**Dihydrolipoyl dehydrogenase (Os01g0337900) in Oryza sativa**

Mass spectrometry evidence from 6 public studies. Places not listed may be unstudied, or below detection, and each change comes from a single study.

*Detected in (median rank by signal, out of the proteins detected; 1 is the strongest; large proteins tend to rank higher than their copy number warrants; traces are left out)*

* shoot; no. 470 of 4300 (1 study)
* shoot (Oryza sativa with Rhizoctonia solani); no. 520 of 4300 (1 study)
* seedling; no. 520 of 4200 (1 study)
* seed; no. 730 of 6000 (1 study)
* leaf; no. 1100 of 7700 (4 studies, 840 to 1800)

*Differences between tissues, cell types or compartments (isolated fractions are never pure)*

* seed vs leaf — Oryza sativa — 1.9× higher (n=3)